**NFKB1 Nuclear factor NF-kappa-B p105 subunit, Gallus gallus**

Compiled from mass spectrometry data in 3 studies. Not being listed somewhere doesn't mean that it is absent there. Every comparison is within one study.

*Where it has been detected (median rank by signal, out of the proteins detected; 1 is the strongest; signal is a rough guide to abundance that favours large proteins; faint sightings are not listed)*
bursa of Fabricius (Gallus gallus with Reticuloendotheliosis virus): rank 2900 of 5600 (1 study)
DT40 cells: rank 4000 of 6100 (1 study)

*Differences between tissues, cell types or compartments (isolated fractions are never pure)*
Gallus gallus embryo cells | migrasomes (trypsin) vs cell body | 1.3× lower (n=2)